== Pdss2, Decaprenyl diphosphate synthase subunit 2, isoform A, Drosophila melanogaster ==

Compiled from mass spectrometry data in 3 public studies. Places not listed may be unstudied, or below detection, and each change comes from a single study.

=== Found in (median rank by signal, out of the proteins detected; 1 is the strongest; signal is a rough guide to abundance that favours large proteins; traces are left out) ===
prepupa — rank 1600 of 6900 (1 study)
larva — rank 2000 of 5000 (1 study)
flight muscle — rank 1400 of 2200 (1 study)

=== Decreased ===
indirect flight muscles of adult Drosophila melanogaster | salm knockdown vs wild type | 2.2x (n=2)